# 5-demethoxyubiquinone hydroxylase, mitochondrial (coq7), Schizosaccharomyces pombe [O74826]

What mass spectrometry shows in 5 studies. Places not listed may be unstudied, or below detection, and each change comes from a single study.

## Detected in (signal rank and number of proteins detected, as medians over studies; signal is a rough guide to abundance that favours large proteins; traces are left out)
  cultured cells  rank 1200 of 3000 (2 studies, 1000 to 1400)

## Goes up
  Schizosaccharomyces pombe whole-cell lysates | phosphate-free medium for 24 h vs before starvation | 1.6×

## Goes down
  fission yeast p41-nmt1:slp1 cells grown in EMM | thiamine (4 h, slp1 repression) vs 0 h | 1.9× (n=4)
  fission yeast p41-nmt1:slp1 cells grown in EMM | thiamine (6 h, slp1 repression) vs 0 h | 1.7× (n=4)
  culture medium of Schizosaccharomyces pombe cells grown in defined synthetic medium for 12 h | phosphate starvation for 12 h vs phosphate-replete medium | 2.7× (n=3)